**zgc:153675 Uncharacterized protein isoform X1, Danio rerio [A0A8M2BFL5]**

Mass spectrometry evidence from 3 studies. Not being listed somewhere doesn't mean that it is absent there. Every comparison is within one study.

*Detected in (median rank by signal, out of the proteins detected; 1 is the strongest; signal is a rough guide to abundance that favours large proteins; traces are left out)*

- embryo	no. 2600 of 7700 (1 study)
- PAC2 cells	no. 3700 of 6400 (1 study)
- larval trunk	no. 3900 of 5700 (1 study)

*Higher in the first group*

- zebrafish PAC2 embryonic cell line cultured cells; day 14 (stationary phase) vs day 8 (exponential phase): 2× (n=4)
- zebrafish PAC2 embryonic cell line cultured cells; day 28 (late stationary phase) vs day 4 (early exponential phase): 1.9× (n=3)
- zebrafish PAC2 embryonic cell line cultured cells; day 18 (early stationary phase) vs day 7 (mid-exponential phase): 1.8× (n=3)